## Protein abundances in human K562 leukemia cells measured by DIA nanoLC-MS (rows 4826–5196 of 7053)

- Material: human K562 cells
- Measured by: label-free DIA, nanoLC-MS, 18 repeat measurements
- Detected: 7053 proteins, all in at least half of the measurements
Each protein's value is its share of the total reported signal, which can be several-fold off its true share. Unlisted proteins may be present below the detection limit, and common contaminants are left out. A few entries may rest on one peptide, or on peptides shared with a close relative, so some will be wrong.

| symbol | accession | protein | amount (ppm) |
| --- | --- | --- | --- |
| NME6 | O75414 | Nucleoside diphosphate kinase 6 | 13 |
| MED13 | Q9UHV7 | Mediator of RNA polymerase II transcription subunit 13 | 13 |
| COMTD1 | Q86VU5 | Catechol O-methyltransferase domain-containing protein 1 | 13 |
| BIRC5 | O15392 | Baculoviral IAP repeat-containing protein 5 | 13 |
| KLHL26 | Q53HC5 | Kelch-like protein 26 | 13 |
| LMTK2 | Q8IWU2 | Serine/threonine-protein kinase LMTK2 | 13 |
| CHKA | P35790 | Choline kinase alpha | 13 |
| STK25 | O00506 | Serine/threonine-protein kinase 25 | 13 |
| REEP6 | Q96HR9 | Receptor expression-enhancing protein 6 | 13 |
| FBXL18 | Q96ME1 | F-box/LRR-repeat protein 18 | 13 |
| RNASEH1 | O60930 | Ribonuclease H1 | 13 |
| INTS2 | Q9H0H0 | Integrator complex subunit 2 | 13 |
| PARL | Q9H300 | Presenilin-associated rhomboid-like protein, mitochondrial | 13 |
| DHRS2 | Q13268 | Dehydrogenase/reductase SDR family member 2, mitochondrial | 13 |
| SH3BP5L | Q7L8J4 | SH3 domain-binding protein 5-like | 13 |
| TBC1D2 | Q9BYX2 | TBC1 domain family member 2A | 13 |
| MED8 | Q96G25 | Mediator of RNA polymerase II transcription subunit 8 | 13 |
| SLC39A14 | Q15043 | Metal cation symporter ZIP14 | 13 |
| R3HDM1 | Q15032 | R3H domain-containing protein 1 | 13 |
| ASB6 | Q9NWX5 | Ankyrin repeat and SOCS box protein 6 | 13 |
| ZDHHC5 | Q9C0B5 | Palmitoyltransferase ZDHHC5 | 13 |
| CNOT8 | Q9UFF9 | CCR4-NOT transcription complex subunit 8 | 13 |
| COG1 | Q8WTW3 | Conserved oligomeric Golgi complex subunit 1 | 13 |
| MYL6B | P14649 | Myosin light chain 6B | 13 |
| SS18L2 | Q9UHA2 | SS18-like protein 2 | 13 |
| KATNB1 | Q9BVA0 | Katanin p80 WD40 repeat-containing subunit B1 | 13 |
| PIK3C2A | O00443 | Phosphatidylinositol 4-phosphate 3-kinase C2 domain-containing subunit alpha | 13 |
| MIA3 | Q5JRA6 | Transport and Golgi organization protein 1 homolog | 13 |
| ALKBH2 | Q6NS38 | DNA oxidative demethylase ALKBH2 | 13 |
| KMT2A | Q03164 | Histone-lysine N-methyltransferase 2A | 13 |
| RUFY3 | Q7L099 | Protein RUFY3 | 13 |
| QSER1 | Q2KHR3 | Glutamine and serine-rich protein 1 | 13 |
| KBTBD8 | Q8NFY9 | Kelch repeat and BTB domain-containing protein 8 | 13 |
| STX16 | O14662 | Syntaxin-16 | 13 |
| FCHO1 | O14526 | F-BAR domain only protein 1 | 13 |
| DPCD | Q9BVM2 | Protein DPCD | 13 |
| DENND1A | Q8TEH3 | DENN domain-containing protein 1A | 13 |
| XPR1 | Q9UBH6 | Solute carrier family 53 member 1 | 13 |
| ISCA1 | Q9BUE6 | Iron-sulfur cluster assembly 1 homolog, mitochondrial | 12 |
| DGKZ | Q13574 | Diacylglycerol kinase zeta | 12 |
| SFXN4 | Q6P4A7 | Sideroflexin-4 | 12 |
| FLYWCH1 | Q4VC44 | FLYWCH-type zinc finger-containing protein 1 | 12 |
| WWP2 | O00308 | NEDD4-like E3 ubiquitin-protein ligase WWP2 | 12 |
| LACTB | P83111 | Serine beta-lactamase-like protein LACTB, mitochondrial | 12 |
| GYPA | P02724 | Glycophorin-A | 12 |
| ENGASE | Q8NFI3 | Cytosolic endo-beta-N-acetylglucosaminidase | 12 |
| MTMR12 | Q9C0I1 | Myotubularin-related protein 12 | 12 |
| EDEM3 | Q9BZQ6 | ER degradation-enhancing alpha-mannosidase-like protein 3 | 12 |
| FBXO42 | Q6P3S6 | F-box only protein 42 | 12 |
| CENPM | Q9NSP4 | Centromere protein M | 12 |
| CCDC138 | Q96M89 | Coiled-coil domain-containing protein 138 | 12 |
| COMMD1 | Q8N668 | COMM domain-containing protein 1 | 12 |
| KIAA2013 | Q8IYS2 | Uncharacterized protein KIAA2013 | 12 |
| SURF1 | Q15526 | Surfeit locus protein 1 | 12 |
| GCC1 | Q96CN9 | GRIP and coiled-coil domain-containing protein 1 | 12 |
| COLGALT2 | Q8IYK4 | Procollagen galactosyltransferase 2 | 12 |
| FAM177A1 | Q8N128 | Protein FAM177A1 | 12 |
| FAM32A | Q9Y421 | Protein FAM32A | 12 |
| CENPO | Q9BU64 | Centromere protein O | 12 |
| HELZ | P42694 | Probable helicase with zinc finger domain | 12 |
| ATPAF2 | Q8N5M1 | ATP synthase mitochondrial F1 complex assembly factor 2 | 12 |
| ITSN2 | Q9NZM3 | Intersectin-2 | 12 |
| FAM193A | P78312 | Protein FAM193A | 12 |
| TMEM186 | Q96B77 | Transmembrane protein 186 | 12 |
| CHMP2A | O43633 | Charged multivesicular body protein 2a | 12 |
| EAPP | Q56P03 | E2F-associated phosphoprotein | 12 |
| WNK4 | Q96J92 | Serine/threonine-protein kinase WNK4 | 12 |
| FAM234A | Q9H0X4 | Protein FAM234A | 12 |
| WDFY1 | Q8IWB7 | WD repeat and FYVE domain-containing protein 1 | 12 |
| COG3 | Q96JB2 | Conserved oligomeric Golgi complex subunit 3 | 12 |
| WDR45 | Q9Y484 | WD repeat domain phosphoinositide-interacting protein 4 | 12 |
| NCOA3 | Q9Y6Q9 | Nuclear receptor coactivator 3 | 12 |
| IQGAP3 | Q86VI3 | Ras GTPase-activating-like protein IQGAP3 | 12 |
| TOR4A | Q9NXH8 | Torsin-4A | 12 |
| ACP2 | P11117 | Lysosomal acid phosphatase | 12 |
| MZT2B | Q6NZ67 | Mitotic-spindle organizing protein 2B | 12 |
| CYB561 | P49447 | Transmembrane ascorbate-dependent reductase CYB561 | 12 |
| TDRKH | Q9Y2W6 | Tudor and KH domain-containing protein | 12 |
| NEK7 | Q8TDX7 | Serine/threonine-protein kinase Nek7 | 12 |
| TRIM41 | Q8WV44 | E3 ubiquitin-protein ligase TRIM41 | 12 |
| DOK1 | Q99704 | Docking protein 1 | 12 |
| HOMEZ | Q8IX15 | Homeobox and leucine zipper protein Homez | 12 |
| MTFR1 | Q15390 | Mitochondrial fission regulator 1 | 12 |
| EVI5 | O60447 | Ecotropic viral integration site 5 protein homolog | 12 |
| POC5 | Q8NA72 | Centrosomal protein POC5 | 12 |
| PACS1 | Q6VY07 | Phosphofurin acidic cluster sorting protein 1 | 12 |
| TAF5L | O75529 | TAF5-like RNA polymerase II p300/CBP-associated factor-associated factor 65 kDa subunit 5L | 12 |
| SCARB2 | Q14108 | Lysosome membrane protein 2 | 12 |
| KIF23 | Q02241 | Kinesin-like protein KIF23 | 12 |
| FKBPL | Q9UIM3 | FK506-binding protein-like | 12 |
| MED11 | Q9P086 | Mediator of RNA polymerase II transcription subunit 11 | 12 |
| LIN9 | Q5TKA1 | Protein lin-9 homolog | 12 |
| DPH6 | Q7L8W6 | Diphthine--ammonia ligase | 12 |
| SMYD3 | Q9H7B4 | Histone-lysine N-methyltransferase SMYD3 | 12 |
| PCYOX1 | Q9UHG3 | Prenylcysteine oxidase 1 | 12 |
| SLC20A1 | Q8WUM9 | Sodium-dependent phosphate transporter 1 | 12 |
| MON1B | Q7L1V2 | Vacuolar fusion protein MON1 homolog B | 12 |
| MFSD1 | Q9H3U5 | Lysosomal dipeptide transporter MFSD1 | 12 |
| ERF | P50548 | ETS domain-containing transcription factor ERF | 12 |
| PDPK1 | O15530 | 3-phosphoinositide-dependent protein kinase 1 | 12 |
| MCUR1 | Q96AQ8 | Mitochondrial calcium uniporter regulator 1 | 12 |
| UBE2G1 | P62253 | Ubiquitin-conjugating enzyme E2 G1 | 12 |
| SDHD | O14521 | Succinate dehydrogenase [ubiquinone] cytochrome b small subunit, mitochondrial | 12 |
| DENND6A | Q8IWF6 | Protein DENND6A | 12 |
| AHDC1 | Q5TGY3 | Transcription factor Gibbin | 12 |
| CCDC77 | Q9BR77 | Coiled-coil domain-containing protein 77 | 12 |
| DNAAF10 | Q96MX6 | Dynein axonemal assembly factor 10 | 12 |
| CWC25 | Q9NXE8 | Pre-mRNA-splicing factor CWC25 homolog | 12 |
| PIPSL | A2A3N6 | Putative PIP5K1A and PSMD4-like protein | 12 |
| DYM | Q7RTS9 | Dymeclin | 12 |
| ZNF800 | Q2TB10 | Zinc finger protein 800 | 12 |
| TADA1 | Q96BN2 | Transcriptional adapter 1 | 12 |
| IKZF4 | Q9H2S9 | Zinc finger protein Eos | 12 |
| NCKAP5L | Q9HCH0 | Nck-associated protein 5-like | 12 |
| TAF13 | Q15543 | Transcription initiation factor TFIID subunit 13 | 12 |
| EXO1 | Q9UQ84 | Exonuclease 1 | 12 |
| B4GALT1 | P15291 | Beta-1,4-galactosyltransferase 1 | 12 |
| DNAAF2 | Q9NVR5 | Protein kintoun | 12 |
| BPGM | P07738 | Bisphosphoglycerate mutase | 12 |
| XPNPEP3 | Q9NQH7 | Xaa-Pro aminopeptidase 3 | 12 |
| SFXN2 | Q96NB2 | Sideroflexin-2 | 12 |
| SCAMP1 | O15126 | Secretory carrier-associated membrane protein 1 | 12 |
| NAA16 | Q6N069 | N-alpha-acetyltransferase 16, NatA auxiliary subunit | 12 |
| URGCP | Q8TCY9 | Up-regulator of cell proliferation | 12 |
| NCOR2 | Q9Y618 | Nuclear receptor corepressor 2 | 12 |
| OFD1 | O75665 | Centriole and centriolar satellite protein OFD1 | 12 |
| UNG | P13051 | Uracil-DNA glycosylase | 12 |
| CREG1 | O75629 | Protein CREG1 | 12 |
| SNX8 | Q9Y5X2 | Sorting nexin-8 | 12 |
| BRF2 | Q9HAW0 | Transcription factor IIIB 50 kDa subunit | 12 |
| GEMIN8 | Q9NWZ8 | Gem-associated protein 8 | 12 |
| SOS1 | Q07889 | Son of sevenless homolog 1 | 12 |
| JMJD1C | Q15652 | Probable JmjC domain-containing histone demethylation protein 2C | 12 |
| TASOR2 | Q5VWN6 | Protein TASOR 2 | 12 |
| PNPLA2 | Q96AD5 | Patatin-like phospholipase domain-containing protein 2 | 12 |
| PHKG2 | P15735 | Phosphorylase b kinase gamma catalytic chain, liver/testis isoform | 12 |
| TRPC4AP | Q8TEL6 | Short transient receptor potential channel 4-associated protein | 12 |
| REL | Q04864 | Proto-oncogene c-Rel | 12 |
| TNIP1 | Q15025 | TNFAIP3-interacting protein 1 | 12 |
| MSL1 | Q68DK7 | Male-specific lethal 1 homolog | 12 |
| PHF20 | Q9BVI0 | PHD finger protein 20 | 12 |
| MICAL2 | O94851 | [F-actin]-monooxygenase MICAL2 | 12 |
| GPS2 | Q13227 | G protein pathway suppressor 2 | 12 |
| TMEM242 | Q9NWH2 | Transmembrane protein 242 | 12 |
| EIF4E2 | O60573 | Eukaryotic translation initiation factor 4E type 2 | 12 |
| HPR | P00739 | Haptoglobin-related protein | 12 |
| GCFC2 | P16383 | Intron Large complex component GCFC2 | 12 |
| ZRSR2 | Q15696 | U2 small nuclear ribonucleoprotein auxiliary factor 35 kDa subunit-related protein 2 | 12 |
| MTF2 | Q9Y483 | Metal-response element-binding transcription factor 2 | 12 |
| NUBP1 | P53384 | Cytosolic Fe-S cluster assembly factor NUBP1 | 12 |
| SELENOO | Q9BVL4 | Protein adenylyltransferase SelO, mitochondrial | 12 |
| TAX1BP1 | Q86VP1 | Tax1-binding protein 1 | 12 |
| PLEKHF1 | Q96S99 | Pleckstrin homology domain-containing family F member 1 | 12 |
| KIF24 | Q5T7B8 | Kinesin-like protein KIF24 | 12 |
| MTERF3 | Q96E29 | Transcription termination factor 3, mitochondrial | 12 |
| SAMD10 | Q9BYL1 | Sterile alpha motif domain-containing protein 10 | 12 |
| INO80C | Q6PI98 | INO80 complex subunit C | 12 |
| POP7 | O75817 | Ribonuclease P protein subunit p20 | 12 |
| DMTN | Q08495 | Dematin | 12 |
| KCTD15 | Q96SI1 | BTB/POZ domain-containing protein KCTD15 | 12 |
| WDR81 | Q562E7 | WD repeat-containing protein 81 | 12 |
| HS1BP3 | Q53T59 | HCLS1-binding protein 3 | 12 |
| AKT1 | P31749 | RAC-alpha serine/threonine-protein kinase | 12 |
| MPHOSPH9 | Q99550 | M-phase phosphoprotein 9 | 12 |
| PTGR3 | Q8N4Q0 | Prostaglandin reductase 3 | 12 |
| CEP135 | Q66GS9 | Centrosomal protein of 135 kDa | 12 |
| L1RE1 | Q9UN81 | LINE-1 retrotransposable element ORF1 protein | 12 |
| RILPL1 | Q5EBL4 | RILP-like protein 1 | 12 |
| FLCN | Q8NFG4 | Folliculin | 12 |
| EMC6 | Q9BV81 | ER membrane protein complex subunit 6 | 12 |
| ATP13A1 | Q9HD20 | Endoplasmic reticulum transmembrane helix translocase | 12 |
| SLC19A2 | O60779 | Thiamine transporter 1 | 11 |
| CTSA | P10619 | Lysosomal protective protein | 11 |
| CRCP | O75575 | DNA-directed RNA polymerase III subunit RPC9 | 11 |
| BCKDHB | P21953 | 2-oxoisovalerate dehydrogenase subunit beta, mitochondrial | 11 |
| TOR1B | O14657 | Torsin-1B | 11 |
| MITF | O75030 | Microphthalmia-associated transcription factor | 11 |
| FUCA2 | Q9BTY2 | Plasma alpha-L-fucosidase | 11 |
| ZFP91 | Q96JP5 | E3 ubiquitin-protein ligase ZFP91 | 11 |
| WDR41 | Q9HAD4 | WD repeat-containing protein 41 | 11 |
| SIRT5 | Q9NXA8 | NAD-dependent protein deacylase sirtuin-5, mitochondrial | 11 |
| DMXL2 | Q8TDJ6 | DmX-like protein 2 | 11 |
| ALG2 | Q9H553 | Alpha-1,3/1,6-mannosyltransferase ALG2 | 11 |
| UBA52 | P62987 | Ubiquitin-ribosomal protein eL40 fusion protein | 11 |
| LONP2 | Q86WA8 | Lon protease homolog 2, peroxisomal | 11 |
| EFR3A | Q14156 | Protein EFR3 homolog A | 11 |
| WDR37 | Q9Y2I8 | WD repeat-containing protein 37 | 11 |
| OBI1 | Q5W0B1 | ORC ubiquitin ligase 1 | 11 |
| GPAM | Q9HCL2 | Glycerol-3-phosphate acyltransferase 1, mitochondrial | 11 |
| ACTMAP | Q5BKX5 | Actin maturation protease | 11 |
| BIRC2 | Q13490 | Baculoviral IAP repeat-containing protein 2 | 11 |
| CRAMP1 | Q96RY5 | Protein cramped-like | 11 |
| TRAPPC6B | Q86SZ2 | Trafficking protein particle complex subunit 6B | 11 |
| AFTPH | Q6ULP2 | Aftiphilin | 11 |
| MIDEAS | Q6PJG2 | Mitotic deacetylase-associated SANT domain protein | 11 |
| SMARCAL1 | Q9NZC9 | SWI/SNF-related matrix-associated actin-dependent regulator of chromatin subfamily A-like protein 1 | 11 |
| SGO1 | Q5FBB7 | Shugoshin 1 | 11 |
| RAB23 | Q9ULC3 | Ras-related protein Rab-23 | 11 |
| MIB1 | Q86YT6 | E3 ubiquitin-protein ligase MIB1 | 11 |
| RXRA | P19793 | Retinoic acid receptor RXR-alpha | 11 |
| TEAD3 | Q99594 | Transcriptional enhancer factor TEF-5 | 11 |
| WDR83 | Q9BRX9 | WD repeat domain-containing protein 83 | 11 |
| ATF7IP | Q6VMQ6 | Activating transcription factor 7-interacting protein 1 | 11 |
| RAB33B | Q9H082 | Ras-related protein Rab-33B | 11 |
| KANSL1 | Q7Z3B3 | KAT8 regulatory NSL complex subunit 1 | 11 |
| COQ7 | Q99807 | NADPH-dependent 3-demethoxyubiquinone 3-hydroxylase, mitochondrial | 11 |
| EIF4ENIF1 | Q9NRA8 | Eukaryotic translation initiation factor 4E transporter | 11 |
| AGRN | O00468 | Agrin | 11 |
| PIK3CD | O00329 | Phosphatidylinositol 4,5-bisphosphate 3-kinase catalytic subunit delta isoform | 11 |
| TBKBP1 | A7MCY6 | TANK-binding kinase 1-binding protein 1 | 11 |
| COMMD5 | Q9GZQ3 | COMM domain-containing protein 5 | 11 |
| TCEAL8 | Q8IYN2 | Transcription elongation factor A protein-like 8 | 11 |
| COX18 | Q8N8Q8 | Cytochrome c oxidase assembly protein COX18, mitochondrial | 11 |
| NADK | O95544 | NAD kinase | 11 |
| ZBTB33 | Q86T24 | Transcriptional regulator Kaiso | 11 |
| NOS1 | P29475 | Nitric oxide synthase 1 | 11 |
| DDX11 | Q96FC9 | ATP-dependent DNA helicase DDX11 | 11 |
| CHMP4C | Q96CF2 | Charged multivesicular body protein 4c | 11 |
| IGSF3 | O75054 | Immunoglobulin superfamily member 3 | 11 |
| AUH | Q13825 | Methylglutaconyl-CoA hydratase, mitochondrial | 11 |
| STX8 | Q9UNK0 | Syntaxin-8 | 11 |
| CENPE | Q02224 | Centromere-associated protein E | 11 |
| TROAP | Q12815 | Tastin | 11 |
| HINT2 | Q9BX68 | Adenosine 5'-monophosphoramidase HINT2 | 11 |
| TUBB2B | Q9BVA1 | Tubulin beta-2B chain | 11 |
| SKI | P12755 | Ski oncogene | 11 |
| MFSD10 | Q14728 | Major facilitator superfamily domain-containing protein 10 | 11 |
| GAB2 | Q9UQC2 | GRB2-associated-binding protein 2 | 11 |
| ARFGEF2 | Q9Y6D5 | Brefeldin A-inhibited guanine nucleotide-exchange protein 2 | 11 |
| CARNMT1 | Q8N4J0 | Carnosine N-methyltransferase | 11 |
| WEE1 | P30291 | Wee1-like protein kinase | 11 |
| NCOA1 | Q15788 | Nuclear receptor coactivator 1 | 11 |
| GFER | P55789 | FAD-linked sulfhydryl oxidase ALR | 11 |
| TP53I3 | Q53FA7 | Quinone oxidoreductase PIG3 | 11 |
| SLC30A5 | Q8TAD4 | Proton-coupled zinc antiporter SLC30A5 | 11 |
| TP53BP2 | Q13625 | Apoptosis-stimulating of p53 protein 2 | 11 |
| OVCA2 | Q8WZ82 | Esterase OVCA2 | 11 |
| ANAPC11 | Q9NYG5 | Anaphase-promoting complex subunit 11 | 11 |
| RNF149 | Q8NC42 | E3 ubiquitin-protein ligase RNF149 | 11 |
| MTMR9 | Q96QG7 | Myotubularin-related protein 9 | 11 |
| HSD17B12 | Q53GQ0 | Very-long-chain 3-oxoacyl-CoA reductase | 11 |
| MTMR2 | Q13614 | Phosphatidylinositol-3,5-bisphosphate 3-phosphatase MTMR2 | 11 |
| REEP4 | Q9H6H4 | Receptor expression-enhancing protein 4 | 11 |
| SUPT3H | O75486 | Transcription initiation protein SPT3 homolog | 11 |
| IFI30 | P13284 | Gamma-interferon-inducible lysosomal thiol reductase | 11 |
| PPP1R11 | O60927 | E3 ubiquitin-protein ligase PPP1R11 | 11 |
| VPS13A | Q96RL7 | Intermembrane lipid transfer protein VPS13A | 11 |
| MAF1 | Q9H063 | Repressor of RNA polymerase III transcription MAF1 homolog | 11 |
| WASL | O00401 | Actin nucleation-promoting factor WASL | 11 |
| PANK2 | Q9BZ23 | Pantothenate kinase 2, mitochondrial | 11 |
| SRXN1 | Q9BYN0 | Sulfiredoxin-1 | 11 |
| RNF115 | Q9Y4L5 | E3 ubiquitin-protein ligase RNF115 | 11 |
| IKBKB | O14920 | Inhibitor of nuclear factor kappa-B kinase subunit beta | 11 |
| MTO1 | Q9Y2Z2 | 5-taurinomethyluridine-[tRNA] synthase subunit MTO1, mitochondrial | 11 |
| XRCC3 | O43542 | DNA repair protein XRCC3 | 11 |
| PSMB10 | P40306 | Proteasome subunit beta type-10 | 11 |
| STK11IP | Q8N1F8 | Serine/threonine-protein kinase 11-interacting protein | 11 |
| DNLZ | Q5SXM8 | DNL-type zinc finger protein | 11 |
| CBX8 | Q9HC52 | Chromobox protein homolog 8 | 11 |
| SWAP70 | Q9UH65 | Switch-associated protein 70 | 11 |
| POGLUT2 | Q6UW63 | Protein O-glucosyltransferase 2 | 11 |
| CENPQ | Q7L2Z9 | Centromere protein Q | 11 |
| GLA | P06280 | Alpha-galactosidase A | 11 |
| RRM2B | Q7LG56 | Ribonucleoside-diphosphate reductase subunit M2 B | 11 |
| TRAPPC10 | P48553 | Trafficking protein particle complex subunit 10 | 11 |
| ARHGAP11A | Q6P4F7 | Rho GTPase-activating protein 11A | 11 |
| NSMAF | Q92636 | Protein FAN | 11 |
| BCL6 | P41182 | B-cell lymphoma 6 protein | 11 |
| PLD1 | Q13393 | Phospholipase D1 | 11 |
| ECM1 | Q16610 | Extracellular matrix protein 1 | 11 |
| MSL3 | Q8N5Y2 | MSL complex subunit 3 | 11 |
| PCBD2 | Q9H0N5 | Pterin-4-alpha-carbinolamine dehydratase 2 | 11 |
| OSBPL6 | Q9BZF3 | Oxysterol-binding protein-related protein 6 | 11 |
| CDC42EP4 | Q9H3Q1 | Cdc42 effector protein 4 | 11 |
| METTL15 | A6NJ78 | 12S rRNA N(4)-cytidine methyltransferase METTL15 | 11 |
| PPP6C | O00743 | Serine/threonine-protein phosphatase 6 catalytic subunit | 11 |
| TANGO6 | Q9C0B7 | Transport and Golgi organization protein 6 homolog | 11 |
| RPS6KB2 | Q9UBS0 | Ribosomal protein S6 kinase beta-2 | 11 |
| CEP120 | Q8N960 | Centrosomal protein of 120 kDa | 11 |
| OSTM1 | Q86WC4 | Osteopetrosis-associated transmembrane protein 1 | 11 |
| NEU1 | Q99519 | Sialidase-1 | 11 |
| GPR107 | Q5VW38 | Protein GPR107 | 11 |
| ETV6 | P41212 | Transcription factor ETV6 | 11 |
| ANKLE2 | Q86XL3 | Ankyrin repeat and LEM domain-containing protein 2 | 11 |
| MAP2K4 | P45985 | Dual specificity mitogen-activated protein kinase kinase 4 | 11 |
| MBIP | Q9NS73 | MAP3K12-binding inhibitory protein 1 | 11 |
| DNMT3B | Q9UBC3 | DNA (cytosine-5)-methyltransferase 3B | 11 |
| FOXP4 | Q8IVH2 | Forkhead box protein P4 | 11 |
| DIS3L2 | Q8IYB7 | DIS3-like exonuclease 2 | 11 |
| DDRGK1 | Q96HY6 | DDRGK domain-containing protein 1 | 11 |
| RECQL4 | O94761 | ATP-dependent DNA helicase Q4 | 11 |
| CBLB | Q13191 | E3 ubiquitin-protein ligase CBL-B | 11 |
| TNRC6A | Q8NDV7 | Trinucleotide repeat-containing gene 6A protein | 11 |
| CENPB | P07199 | Major centromere autoantigen B | 11 |
| PTCD2 | Q8WV60 | Pentatricopeptide repeat-containing protein 2, mitochondrial | 11 |
| TBC1D22A | Q8WUA7 | TBC1 domain family member 22A | 11 |
| SNRNP48 | Q6IEG0 | U11/U12 small nuclear ribonucleoprotein 48 kDa protein | 11 |
| UVRAG | Q9P2Y5 | UV radiation resistance-associated gene protein | 11 |
| CPQ | Q9Y646 | Carboxypeptidase Q | 11 |
| CYTH1 | Q15438 | Cytohesin-1 | 11 |
| HSPA13 | P48723 | Heat shock 70 kDa protein 13 | 11 |
| CDKL5 | O76039 | Cyclin-dependent kinase-like 5 | 11 |
| ICE2 | Q659A1 | Little elongation complex subunit 2 | 11 |
| LCLAT1 | Q6UWP7 | Lysocardiolipin acyltransferase 1 | 11 |
| ZCCHC7 | Q8N3Z6 | Zinc finger CCHC domain-containing protein 7 | 11 |
| SLC27A4 | Q6P1M0 | Long-chain fatty acid transport protein 4 | 11 |
| FAM76A | Q8TAV0 | Protein FAM76A | 11 |
| SCRN2 | Q96FV2 | Secernin-2 | 11 |
| FPGT | O14772 | Fucose-1-phosphate guanylyltransferase | 11 |
| THNSL1 | Q8IYQ7 | Threonine synthase-like 1 | 11 |
| ZFAND5 | O76080 | AN1-type zinc finger protein 5 | 11 |
| MMADHC | Q9H3L0 | Cobalamin trafficking protein CblD | 11 |
| E2F3 | O00716 | Transcription factor E2F3 | 11 |
| ANKRD11 | Q6UB99 | Ankyrin repeat domain-containing protein 11 | 11 |
| MAGEB4 | O15481 | Melanoma-associated antigen B4 | 11 |
| TPST2 | O60704 | Protein-tyrosine sulfotransferase 2 | 11 |
| MASTL | Q96GX5 | Serine/threonine-protein kinase greatwall | 11 |
| VKORC1L1 | Q8N0U8 | Vitamin K epoxide reductase complex subunit 1-like protein 1 | 11 |
| CYBRD1 | Q53TN4 | Plasma membrane ascorbate-dependent reductase CYBRD1 | 11 |
| TAOK2 | Q9UL54 | Serine/threonine-protein kinase TAO2 | 11 |
| PRPF18 | Q99633 | Pre-mRNA-splicing factor 18 | 11 |
| VWA8 | A3KMH1 | von Willebrand factor A domain-containing protein 8 | 11 |
| TSC2 | P49815 | Tuberin | 11 |
| CLPTM1L | Q96KA5 | Lipid scramblase CLPTM1L | 11 |
| MND1 | Q9BWT6 | Meiotic nuclear division protein 1 homolog | 11 |
| AIRIM | Q9NX04 | AFG2-interacting ribosome maturation factor | 11 |
| SMIM7 | Q9BQ49 | Small integral membrane protein 7 | 11 |
| KIF13B | Q9NQT8 | Kinesin-like protein KIF13B | 10 |
| GPBP1 | Q86WP2 | Vasculin | 10 |
| TM9SF1 | O15321 | Transmembrane 9 superfamily member 1 | 10 |
| ISL2 | Q96A47 | Insulin gene enhancer protein ISL-2 | 10 |
| BACC1 | Q8IXM2 | BPTF-associated chromatin complex component 1 | 10 |
| GSTCD | Q8NEC7 | Glutathione S-transferase C-terminal domain-containing protein | 10 |
| COA1 | Q9GZY4 | Cytochrome c oxidase assembly factor 1 homolog | 10 |
| METTL18 | O95568 | Histidine protein methyltransferase 1 homolog | 10 |
| SKIC2 | Q15477 | Superkiller complex protein 2 | 10 |
| BCAP29 | Q9UHQ4 | B-cell receptor-associated protein 29 | 10 |
| NEK2 | P51955 | Serine/threonine-protein kinase Nek2 | 10 |
| KAT5 | Q92993 | Histone acetyltransferase KAT5 | 10 |
| AFG1L | Q8WV93 | AFG1-like ATPase | 10 |
| CACTIN | Q8WUQ7 | Splicing factor Cactin | 10 |
| DMAC2 | Q9NW81 | Distal membrane-arm assembly complex protein 2 | 10 |
| SENP6 | Q9GZR1 | Sentrin-specific protease 6 | 10 |
| STARD10 | Q9Y365 | START domain-containing protein 10 | 10 |
| B3GNT2 | Q9NY97 | N-acetyllactosaminide beta-1,3-N-acetylglucosaminyltransferase 2 | 10 |
| LSM11 | P83369 | U7 snRNA-associated Sm-like protein LSm11 | 10 |
| AMZ2 | Q86W34 | Archaemetzincin-2 | 10 |
| NGRN | Q9NPE2 | Neugrin | 10 |
| USP38 | Q8NB14 | Ubiquitin carboxyl-terminal hydrolase 38 | 10 |
| MITD1 | Q8WV92 | MIT domain-containing protein 1 | 10 |
| CMC4 | P56277 | Cx9C motif-containing protein 4 | 10 |
| GDPGP1 | Q6ZNW5 | GDP-D-glucose phosphorylase 1 | 10 |
| NDUFV3 | P56181 | NADH dehydrogenase [ubiquinone] flavoprotein 3, mitochondrial | 10 |
| COQ5 | Q5HYK3 | 2-methoxy-6-polyprenyl-1,4-benzoquinol methylase, mitochondrial | 10 |
| AKR1C3 | P42330 | Aldo-keto reductase family 1 member C3 | 10 |
| WDTC1 | Q8N5D0 | WD and tetratricopeptide repeats protein 1 | 10 |
| ASRGL1 | Q7L266 | Isoaspartyl peptidase/L-asparaginase | 10 |
| ATF7 | P17544 | Cyclic AMP-dependent transcription factor ATF-7 | 10 |
| CPAP | Q9HC77 | Centrosomal P4.1-associated protein | 10 |
| MICU2 | Q8IYU8 | Calcium uptake protein 2, mitochondrial | 10 |
| ADGRE5 | P48960 | Adhesion G protein-coupled receptor E5 | 10 |
| KAT2A | Q92830 | Histone acetyltransferase KAT2A | 10 |
| ZYG11B | Q9C0D3 | Protein zyg-11 homolog B | 10 |
| DEPDC7 | Q96QD5 | DEP domain-containing protein 7 | 10 |
| PARP2 | Q9UGN5 | Poly [ADP-ribose] polymerase 2 | 10 |
| SPIN1 | Q9Y657 | Spindlin-1 | 10 |
| FBXO45 | P0C2W1 | F-box/SPRY domain-containing protein 1 | 10 |
| TAF1 | P21675 | Transcription initiation factor TFIID subunit 1 | 10 |
| ARL14EP | Q8N8R7 | ARL14 effector protein | 10 |
| RPAP2 | Q8IXW5 | Putative RNA polymerase II subunit B1 CTD phosphatase RPAP2 | 10 |
| FIBP | O43427 | Acidic fibroblast growth factor intracellular-binding protein | 10 |